## selenow – Selenoprotein W in Danio rerio

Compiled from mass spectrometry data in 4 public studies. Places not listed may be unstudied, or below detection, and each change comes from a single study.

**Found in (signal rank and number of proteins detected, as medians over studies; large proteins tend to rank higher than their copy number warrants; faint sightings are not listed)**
* eye [no. 1200 of 2700 (1 study)]
* sperm [no. 1700 of 4700 (1 study)]
* larva [no. 3000 of 6000 (1 study)]

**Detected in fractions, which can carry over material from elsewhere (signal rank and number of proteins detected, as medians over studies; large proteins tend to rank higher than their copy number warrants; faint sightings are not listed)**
* lens, cortex [no. 350 of 1600 (1 study)]
* lens, nucleus [no. 370 of 1500 (1 study)]